BP0624, Substrate-CoA ligase, Bordetella pertussis

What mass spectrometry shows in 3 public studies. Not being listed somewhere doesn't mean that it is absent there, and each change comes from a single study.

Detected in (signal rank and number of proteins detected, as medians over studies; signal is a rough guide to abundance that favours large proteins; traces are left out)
- cultured cells	#760 of 1500 (3 studies, 480 to 1300)

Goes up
- hfq deletion vs wild type, both in iron-replete medium — Bordetella pertussis Tohama I cultured in Steiner-Scholte medium — 2.3-fold (n=4)
- hfq deletion vs wild type, both in iron-depleted medium — Bordetella pertussis Tohama I cultured in Steiner-Scholte medium — 3-fold (n=4)
- 50 mM MgSO4 modulating conditions vs non-modulating conditions, in wild type — Bordetella pertussis Tohama I cells grown in Stainer-Scholte medium — 5.2-fold (n=5)

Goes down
- iron-depleted vs iron-replete medium, wild type — Bordetella pertussis Tohama I cultured in Steiner-Scholte medium — 1.7-fold (n=4)